# IP04046p (Dmel\CG13323) in Drosophila melanogaster

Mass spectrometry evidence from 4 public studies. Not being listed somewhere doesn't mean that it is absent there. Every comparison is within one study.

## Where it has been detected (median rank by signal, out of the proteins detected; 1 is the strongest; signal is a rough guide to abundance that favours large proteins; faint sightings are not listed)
larva | rank 740 of 5100 (2 studies, 520 to 960)
prepupa | rank 1900 of 6900 (1 study)

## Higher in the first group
indirect flight muscles of adult Drosophila melanogaster | salm knockdown vs wild type | 4.1-fold (n=2)
whole third instar Drosophila melanogaster larvae | POLγ exonuclease-deficient mtDNA mutator vs tamas wild-type control | 2.5-fold (n=4)

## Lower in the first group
dissected guts of adult male Drosophila melanogaster | P. entomophila infection (6 h) vs uninfected | 1.9-fold (n=5)